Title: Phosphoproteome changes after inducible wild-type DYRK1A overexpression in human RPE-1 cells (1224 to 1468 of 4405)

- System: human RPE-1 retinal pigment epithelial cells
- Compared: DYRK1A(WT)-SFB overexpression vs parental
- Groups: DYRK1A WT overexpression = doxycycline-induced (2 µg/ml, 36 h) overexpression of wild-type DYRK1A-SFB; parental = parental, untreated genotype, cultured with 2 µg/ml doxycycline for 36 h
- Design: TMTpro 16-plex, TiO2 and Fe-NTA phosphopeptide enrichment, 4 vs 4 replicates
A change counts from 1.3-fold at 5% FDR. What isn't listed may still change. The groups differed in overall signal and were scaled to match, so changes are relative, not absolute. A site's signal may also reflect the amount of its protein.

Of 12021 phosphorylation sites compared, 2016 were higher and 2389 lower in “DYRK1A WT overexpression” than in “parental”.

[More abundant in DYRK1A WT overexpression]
GTPBP4 S470 (GTP-binding protein 4) [Q9BZE4]: 2x; TPM1 S87 (Tropomyosin alpha-1 chain) [P09493]: 2x; ADCY6 S54 (Adenylate cyclase type 6) [O43306]: 2x; ZDHHC5 S529 (Palmitoyltransferase ZDHHC5) [Q9C0B5]: 2x; MTMR14 S624 (Phosphatidylinositol-3,5-bisphosphate 3-phosphatase MTMR14) [Q8NCE2]: 2x; PRAG1 S740 (Inactive tyrosine-protein kinase PRAG1) [Q86YV5]: 2x; PKP4 Y275 (Plakophilin-4) [Q99569]: 2x; SIPA1L1 S1197 (Signal-induced proliferation-associated 1-like protein 1) [O43166]: 2x; SYNJ1 S1392 (Synaptojanin-1) [O43426]: 2x; FBXO38 S736 (F-box only protein 38) [Q6PIJ6]: 2x; TLN1 S981 (Talin-1) [Q9Y490]: 2x; MAP1A S986 (Microtubule-associated protein 1A) [P78559]: 2x; PRUNE2 S597 (Protein prune homolog 2) [Q8WUY3]: 2x; DMAC2 S253 (Distal membrane-arm assembly complex protein 2) [Q9NW81]: 2x; CPEB3 S192 (Cytoplasmic polyadenylation element-binding protein 3) [Q8NE35]: 2x; PSEN1 S273 (Presenilin) [E7ES96]: 2x; FLNB S2478 (Filamin-B) [O75369]: 2x; FILIP1L S791 (Filamin A-interacting protein 1-like) [Q4L180]: 2x; TRIM46 S627 (Tripartite motif-containing protein 46) [Q7Z4K8]: 2x; MYO18A S228 (Myosin XVIIIA) [A0A1B0GWJ6]: 2x; HIVEP2 T2340 (Transcription factor HIVEP2) [P31629]: 2x; GJA1 Y313 (Gap junction alpha-1 protein) [P17302]: 2x; FAM83H S523 (Protein FAM83H) [Q6ZRV2]: 2x; FBXO38 S740 (F-box only protein 38) [Q6PIJ6]: 2x; DIDO1 S523 (Death-inducer obliterator 1) [Q9BTC0]: 2x; PCDH9 S932 (Protocadherin-9) [Q9HC56]: 2x; CTTNBP2NL S488 (CTTNBP2 N-terminal-like protein) [Q9P2B4]: 2x.
MTX3 S311 (Metaxin-3) [Q5HYI7]: 2x; KBTBD11 S314 (Kelch repeat and BTB domain-containing protein 11) [O94819]: 2x; VIM S83 (Vimentin) [P08670]: 2x; LRP12 S749 (Low-density lipoprotein receptor-related protein 12) [Q9Y561]: 2x; NFIX S268 (Nuclear factor 1) [Q14938]: 2x; SPECC1 T809 (Cytospin-B) [Q5M775]: 2x; ERBB2 S1078 (Receptor protein-tyrosine kinase) [P04626]: 2x; KIAA1217 S1044 (Sickle tail protein homolog) [Q5T5P2]: 2x; SIPA1 T1038 (Signal-induced proliferation-associated protein 1) [Q96FS4]: 2x; SRRM2 S1557 (Serine/arginine repetitive matrix protein 2) [Q9UQ35]: 2x; STK11IP S775 (Serine/threonine-protein kinase 11-interacting protein) [Q8N1F8]: 2x; DNAJC6 S570 (Auxilin) [O75061]: 2x; DLAT S100 (Acetyltransferase component of pyruvate dehydrogenase complex) [P10515]: 1.9x; CLCN7 S801 (H(+)/Cl(-) exchange transporter 7) [P51798]: 1.9x; KGD4 S59 (Alpha-ketoglutarate dehydrogenase component 4) [P82909]: 1.9x; PHLDB2 T550 (Pleckstrin homology-like domain family B member 2) [Q86SQ0]: 1.9x; LIMA1 S609 (LIM domain and actin-binding protein 1) [Q9UHB6]: 1.9x; DBN1 T343 (Drebrin) [Q16643]: 1.9x; EVA1B T148 (Protein eva-1 homolog B) [Q9NVM1]: 1.9x; PPFIA1 S150 (Liprin-alpha-1) [Q13136]: 1.9x; FLNA T1639 (Filamin-A) [P21333]: 1.9x; NIPAL4 S365 (Magnesium transporter NIPA4) [Q0D2K0]: 1.9x; BLTP1 S3562 (Bridge-like lipid transfer protein family member 1) [Q2LD37]: 1.9x; NUP98 S612 (Nuclear pore complex protein Nup98-Nup96) [P52948]: 1.9x; EPN1 T460 (Epsin-1) [Q9Y6I3]: 1.9x; CPEB4 S252 (Cytoplasmic polyadenylation element-binding protein 4) [Q17RY0]: 1.9x; MAGED1 S322 (Melanoma-associated antigen D1) [Q9Y5V3]: 1.9x.
NOL6 S283 (Nucleolar protein 6) [Q9H6R4]: 1.9x; MPHOSPH8 S138 (M-phase phosphoprotein 8) [Q99549]: 1.9x; WDR77 T5 (Methylosome protein WDR77) [Q9BQA1]: 1.9x; TEX2 S266 (Testis-expressed protein 2) [Q8IWB9]: 1.9x; ACIN1 S990 (Apoptotic chromatin condensation inducer in the nucleus) [Q9UKV3]: 1.9x; PACSIN3 T347 (Protein kinase C and casein kinase substrate in neurons protein 3) [Q9UKS6]: 1.9x; UGP2 S13 (UTP--glucose-1-phosphate uridylyltransferase) [Q16851]: 1.9x; KRT18 S15 (Keratin, type I cytoskeletal 18) [P05783]: 1.9x; GPR161 S517 (G-protein coupled receptor 161) [Q8N6U8]: 1.9x; STX6 S2 (Syntaxin-6) [O43752]: 1.9x; ZCCHC8 S658 (Zinc finger CCHC domain-containing protein 8) [Q6NZY4]: 1.9x; MEF2D S98 (Myocyte-specific enhancer factor 2D) [Q14814]: 1.9x; TBRG4 T65 (Protein TBRG4) [Q969Z0]: 1.9x; DBN1 S345 (Drebrin) [Q16643]: 1.9x; GREM1 S77 (Gremlin-1) [O60565]: 1.9x; SRRM2 S1616 (Serine/arginine repetitive matrix protein 2) [Q9UQ35]: 1.9x; RRBP1 S959 (Ribosome-binding protein 1) [Q9P2E9]: 1.9x; CLASP2 S503 and/or S507 (CLIP-associating protein 2) [O75122]: 1.9x; CCNYL1 S342 (Cyclin-Y-like protein 1) [Q8N7R7]: 1.9x; MAP7D1 T97 (MAP7 domain-containing protein 1) [Q3KQU3]: 1.9x; KRT8 S39 (Keratin, type II cytoskeletal 8) [P05787]: 1.9x; WDR87 S1262 (WD repeat-containing protein 87) [Q6ZQQ6]: 1.9x; GAS2L1 S489 (GAS2-like protein 1) [Q99501]: 1.9x; RSL1D1 T358 (Ribosomal L1 domain-containing protein 1) [O76021]: 1.9x; IRS2 T520 (Insulin receptor substrate 2) [Q9Y4H2]: 1.9x; KBTBD11 S310 (Kelch repeat and BTB domain-containing protein 11) [O94819]: 1.9x; AKAP13 S2720 (A-kinase anchor protein 13) [Q12802]: 1.9x.
ZNF652 S204 (Zinc finger protein 652) [Q9Y2D9]: 1.9x; AKAP13 S2718 (A-kinase anchor protein 13) [Q12802]: 1.9x; CDC23 S588 (Cell division cycle protein 23 homolog) [Q9UJX2]: 1.9x; HLA-B S352 (HLA class I histocompatibility antigen, B alpha chain) [P01889]: 1.9x; LRP12 S652 (Low-density lipoprotein receptor-related protein 12) [Q9Y561]: 1.9x; FAT1 S4473 (Protocadherin Fat 1) [Q14517]: 1.9x; AHDC1 S1403 (Transcription factor Gibbin) [Q5TGY3]: 1.9x; RUSC2 S1368 (AP-4 complex accessory subunit RUSC2) [Q8N2Y8]: 1.9x; FAM83H S914 (Protein FAM83H) [Q6ZRV2]: 1.9x; SP100 S410 (Nuclear autoantigen Sp-100) [P23497]: 1.9x; RSL1D1 S361 (Ribosomal L1 domain-containing protein 1) [O76021]: 1.9x; UBE2J1 S266 (Ubiquitin-conjugating enzyme E2 J1) [Q9Y385]: 1.9x; SPECC1L S171 (Cytospin-A) [Q69YQ0]: 1.9x; GCSH S160 (Glycine cleavage system H protein, mitochondrial) [P23434]: 1.9x; AHNAK2 S1997 (Protein AHNAK2) [Q8IVF2]: 1.9x; M6PR S267 (Cation-dependent mannose-6-phosphate receptor) [P20645]: 1.9x; PRRC2C S2692 (Protein PRRC2C) [Q9Y520]: 1.9x; SCRIB S1394 (Protein scribble homolog) [A0A0G2JMS7]: 1.9x; LRATD2 T289 (Protein LRATD2) [Q96KN1]: 1.9x; AGPS S65 (Alkyldihydroxyacetonephosphate synthase, peroxisomal) [O00116]: 1.9x; LEMD3 S141 (Inner nuclear membrane protein Man1) [Q9Y2U8]: 1.9x; ANKLE2 S662 (Ankyrin repeat and LEM domain-containing protein 2) [Q86XL3]: 1.9x; TMF1 S333 (TATA element modulatory factor) [P82094]: 1.9x; TPRN S245 (Taperin) [Q4KMQ1]: 1.9x; OSBPL8 S808 and/or S810 (Oxysterol-binding protein-related protein 8) [Q9BZF1]: 1.9x; ARHGEF11 S150 (Rho guanine nucleotide exchange factor 11) [O15085]: 1.9x; FLNC T1079 (Filamin-C) [Q14315]: 1.9x.
MIA3 S1706 (Transport and Golgi organization protein 1 homolog) [Q5JRA6]: 1.9x; IRS2 S523 (Insulin receptor substrate 2) [Q9Y4H2]: 1.9x; IRS2 S518 (Insulin receptor substrate 2) [Q9Y4H2]: 1.9x; NEXN S564 (Nexilin) [Q0ZGT2]: 1.9x; F11R S264 (Junctional adhesion molecule A) [A0A087WY82]: 1.9x; MET S990 (Hepatocyte growth factor receptor) [P08581]: 1.9x; MAP4K4 T181 (Mitogen-activated protein kinase kinase kinase kinase 4) [O95819]: 1.9x; PRKCA T228 (Protein kinase C alpha type) [P17252]: 1.9x; CIC S1405 (Protein capicua homolog) [Q96RK0]: 1.9x; SIPA1L1 S1433 (Signal-induced proliferation-associated 1-like protein 1) [O43166]: 1.9x; CALCOCO1 S563 (Calcium-binding and coiled-coil domain-containing protein 1) [Q9P1Z2]: 1.9x; ZHX3 S680 (Zinc fingers and homeoboxes protein 3) [Q9H4I2]: 1.9x; TEX2 S270 (Testis-expressed protein 2) [Q8IWB9]: 1.9x; ANKRD17 S2401 (Ankyrin repeat domain-containing protein 17) [O75179]: 1.9x.

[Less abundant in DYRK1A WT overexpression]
HIRIP3 T84 (HIRA-interacting protein 3) [Q9BW71]: 2.5x; NUSAP1 T182 (Nucleolar and spindle-associated protein 1) [Q9BXS6]: 2.5x; ZNF800 S336 (Zinc finger protein 800) [Q2TB10]: 2.5x; CDC25C S168 (M-phase inducer phosphatase 3) [P30307]: 2.5x; INCENP S828 (Inner centromere protein) [Q9NQS7]: 2.5x; ZC3H4 T1210 (Zinc finger CCCH domain-containing protein 4) [Q9UPT8]: 2.5x; WBP11 S181 (WW domain-binding protein 11) [Q9Y2W2]: 2.5x; ZCCHC7 S482 (Zinc finger CCHC domain-containing protein 7) [Q8N3Z6]: 2.5x; GBF1 S1782 (Golgi-specific brefeldin A-resistance guanine nucleotide exchange factor 1) [Q92538]: 2.5x; HMGXB4 T117 (HMG domain-containing protein 4) [Q9UGU5]: 2.5x; RHPN2 Y269 and/or S272 (Rhophilin-2) [Q8IUC4]: 2.5x.
DSN1 S81 (Kinetochore-associated protein DSN1 homolog) [Q9H410]: 2.5x; RANGAP1 S24 (Ran GTPase-activating protein 1) [P46060]: 2.4x; IRF2BP1 S436 (Interferon regulatory factor 2-binding protein 1) [Q8IU81]: 2.4x; ARHGAP11A T323 (Rho GTPase-activating protein 11A) [Q6P4F7]: 2.4x; ZNF318 S501 (Zinc finger protein 318) [Q5VUA4]: 2.4x; UBE2O S836 ((E3-independent) E2 ubiquitin-conjugating enzyme) [Q9C0C9]: 2.4x; TALDO1 S256 (Transaldolase) [P37837]: 2.4x; MCM4 T19 (DNA replication licensing factor MCM4) [P33991]: 2.4x; USP1 S292 (Ubiquitin carboxyl-terminal hydrolase 1) [O94782]: 2.4x; UBE4B S23 and/or S31 (Ubiquitin conjugation factor E4 B) [O95155]: 2.4x; CENPF S2911 (Centromere protein F) [P49454]: 2.4x.
MKI67 S308 (Proliferation marker protein Ki-67) [P46013]: 2.4x; CEP131 S47 (Centrosomal protein of 131 kDa) [Q9UPN4]: 2.4x; LMNB1 S391 (Lamin-B1) [P20700]: 2.4x; ZNF445 S169 (Zinc finger protein 445) [A0A087X0J9]: 2.4x; KIF18B S662 (Kinesin-like protein KIF18B) [Q86Y91]: 2.4x; NUP98 S608 (Nuclear pore complex protein Nup98-Nup96) [P52948]: 2.4x; PPRC1 S1076 (Peroxisome proliferator-activated receptor gamma coactivator-related protein 1) [Q5VV67]: 2.4x; RPS6KA4 S745 (Ribosomal protein S6 kinase alpha-4) [O75676]: 2.4x; ANKRD17 S2067 (Ankyrin repeat domain-containing protein 17) [O75179]: 2.4x; PDS5A S1305 (Sister chromatid cohesion protein PDS5 homolog A) [Q29RF7]: 2.4x; MKI67 S2708 (Proliferation marker protein Ki-67) [P46013]: 2.4x.
PRR11 S355 (Proline-rich protein 11) [Q96HE9]: 2.4x; PASK S524 (PAS domain-containing serine/threonine-protein kinase) [Q96RG2]: 2.4x; BCAR3 S375 (Breast cancer anti-estrogen resistance protein 3) [O75815]: 2.4x; SYNM S384 (Synemin) [O15061]: 2.4x; EIF4A3 T163 (Eukaryotic initiation factor 4A-III) [P38919]: 2.4x; TMPO S306 (Lamina-associated polypeptide 2, isoforms beta/gamma) [P42167]: 2.4x; EME1 S111 (Structure-specific endonuclease subunit EME1) [Q96AY2]: 2.4x; CCDC14 S124 (Coiled-coil domain-containing protein 14) [Q49A88]: 2.4x; NR2C1 S64 (Nuclear receptor subfamily 2 group C member 1) [P13056]: 2.4x; TACC3 S317 (Transforming acidic coiled-coil-containing protein 3) [Q9Y6A5]: 2.4x; CENPU S141 (Centromere protein U) [Q71F23]: 2.4x.
PUF60 S501 (Poly(U)-binding-splicing factor PUF60) [A0A0J9YYL3]: 2.4x; BUB1B S1043 (Mitotic checkpoint serine/threonine-protein kinase BUB1 beta) [O60566]: 2.4x; ATAD2 S1302 (ATPase family AAA domain-containing protein 2) [Q6PL18]: 2.4x; STMN1 S25 (Stathmin) [P16949]: 2.4x; NOLC1 S643 (Nucleolar and coiled-body phosphoprotein 1) [Q14978]: 2.4x; DPYSL3 S568 (Dihydropyrimidinase-related protein 3) [Q14195]: 2.4x; MCM2 S381 (DNA replication licensing factor MCM2) [P49736]: 2.4x; ZNF618 S216 (Zinc finger protein 618) [Q5T7W0]: 2.4x; NFATC2IP S201 (NFATC2-interacting protein) [Q8NCF5]: 2.4x; LIG1 S66 (DNA ligase 1) [P18858]: 2.4x; HEBP2 S181 (Heme-binding protein 2) [Q9Y5Z4]: 2.4x.
POLR1G S172 (DNA-directed RNA polymerase I subunit RPA34) [O15446]: 2.4x; ASPM S425 (Abnormal spindle-like microcephaly-associated protein) [Q8IZT6]: 2.4x; CEP170 S1160 (Centrosomal protein of 170 kDa) [Q5SW79]: 2.4x; POLDIP3 S368 (Polymerase delta-interacting protein 3) [Q9BY77]: 2.4x; ZC3HC1 S338 (Nuclear-interacting partner of ALK) [Q86WB0]: 2.4x; USF2 S222 (Upstream stimulatory factor 1) [Q15853]: 2.4x; ANLN S553 (Anillin) [Q9NQW6]: 2.4x; BCORL1 S1076 [A0A075B6Q3]: 2.4x; SHKBP1 T696 (SH3KBP1-binding protein 1) [Q8TBC3]: 2.4x; H3C15 S58 (Histone H3.2) [Q71DI3]: 2.4x; CENPF S3054 (Centromere protein F) [P49454]: 2.4x.
GBF1 S1781 (Golgi-specific brefeldin A-resistance guanine nucleotide exchange factor 1) [Q92538]: 2.4x; SHCBP1 S275 (SHC SH2 domain-binding protein 1) [Q8NEM2]: 2.4x; NIPBL S280 (Nipped-B-like protein) [Q6KC79]: 2.4x; PALB2 S660 (Partner and localizer of BRCA2) [Q86YC2]: 2.4x; TP53BP1 S398 (TP53-binding protein 1) [Q12888]: 2.4x; XIAP S427 (E3 ubiquitin-protein ligase XIAP) [P98170]: 2.4x; WDHD1 S1041 (WD repeat and HMG-box DNA-binding protein 1) [O75717]: 2.4x; WDHD1 S367 (WD repeat and HMG-box DNA-binding protein 1) [O75717]: 2.4x; HIRIP3 S555 (HIRA-interacting protein 3) [Q9BW71]: 2.4x; CAP1 S34 (Adenylyl cyclase-associated protein 1) [Q01518]: 2.4x; TMPO S158 (Lamina-associated polypeptide 2, isoforms beta/gamma) [P42167]: 2.4x.
ZNF687 S433 (Zinc finger protein 687) [Q8N1G0]: 2.3x; LMNB1 T19 (Lamin-B1) [P20700]: 2.3x; CEP131 T522 (Centrosomal protein of 131 kDa) [Q9UPN4]: 2.3x; NOLC1 T597 (Nucleolar and coiled-body phosphoprotein 1) [Q14978]: 2.3x; RAD18 S322 (E3 ubiquitin-protein ligase RAD18) [Q9NS91]: 2.3x; NOLC1 S508 (Nucleolar and coiled-body phosphoprotein 1) [Q14978]: 2.3x; PMS2 S405 (Protein PMS2CL) [P54278]: 2.3x; RBL1 T332 (Retinoblastoma-like protein 1) [P28749]: 2.3x; LRRFIP1 S16 (Leucine-rich repeat flightless-interacting protein 1) [Q32MZ4]: 2.3x; POLA1 S186 (DNA polymerase) [A0A087WU64]: 2.3x; PITPNM1 S896 (Membrane-associated phosphatidylinositol transfer protein 1) [O00562]: 2.3x.
RAI14 S317 (Ankycorbin) [Q9P0K7]: 2.3x; KIF23 S301 (Kinesin-like protein) [Q02241]: 2.3x; TMPO S385 (Lamina-associated polypeptide 2, isoforms beta/gamma) [P42167]: 2.3x; WDR62 S1144 (WD repeat-containing protein 62) [O43379]: 2.3x; H1-4 T4 (Histone H1.4) [P10412]: 2.3x; SMARCA5 S116 (SWI/SNF-related matrix-associated actin-dependent regulator of chromatin subfamily A member 5) [O60264]: 2.3x; TRIP12 T941 (E3 ubiquitin-protein ligase TRIP12) [Q14669]: 2.3x; PRC1 T616 (Protein regulator of cytokinesis 1) [O43663]: 2.3x; KIF18A S674 (Kinesin-like protein KIF18A) [Q8NI77]: 2.3x; PRR11 S40 (Proline-rich protein 11) [Q96HE9]: 2.3x; LMNB1 S23 (Lamin-B1) [P20700]: 2.3x.
DEK S306 (Protein DEK) [P35659]: 2.3x; PSIP1 T527 (PC4 and SFRS1-interacting protein) [O75475]: 2.3x; FOSL2 S120 (Fos-related antigen 2) [P15408]: 2.3x; CCDC61 S336 (Centrosomal protein CCDC61) [Q9Y6R9]: 2.3x; SRRM2 S150 (Serine/arginine repetitive matrix protein 2) [Q9UQ35]: 2.3x; NEK4 S340 (Serine/threonine-protein kinase Nek4) [P51957]: 2.3x; NCOR2 S1323 (Nuclear receptor corepressor 2) [C9JFD3]: 2.3x; MGA S2127 (MAX gene-associated protein) [Q8IWI9]: 2.3x; MYBL2 T505 (Myb-related protein B) [P10244]: 2.3x; MCM3 S668 (DNA replication licensing factor MCM3) [P25205]: 2.3x; GLI3 S980 (Transcriptional activator GLI3) [P10071]: 2.3x.
CLIP2 S42 (CAP-Gly domain-containing linker protein 2) [Q9UDT6]: 2.3x; TP53BP1 S862 (TP53-binding protein 1) [Q12888]: 2.3x; BAG6 S1117 (Large proline-rich protein BAG6) [P46379]: 2.3x; CENPO S35 (Centromere protein O) [Q9BU64]: 2.3x; LIN54 S635 (Protein lin-54 homolog) [Q6MZP7]: 2.3x; NUCKS1 S240 (Nuclear ubiquitous casein and cyclin-dependent kinase substrate 1) [Q9H1E3]: 2.3x; CASP8AP2 S1327 (CASP8-associated protein 2) [Q9UKL3]: 2.3x; WDR62 S1070 (WD repeat-containing protein 62) [O43379]: 2.3x; VRK3 S59 (Inactive serine/threonine-protein kinase VRK3) [Q8IV63]: 2.3x; KNOP1 S42 (Lysine-rich nucleolar protein 1) [Q1ED39]: 2.3x; EFHD2 S74 (EF-hand domain-containing protein D2) [Q96C19]: 2.3x.
ERCC6L S1069 (DNA excision repair protein ERCC-6-like) [Q2NKX8]: 2.3x; PAICS S27 (Bifunctional phosphoribosylaminoimidazole carboxylase/phosphoribosylaminoimidazole succinocarboxamide synthetase) [P22234]: 2.3x.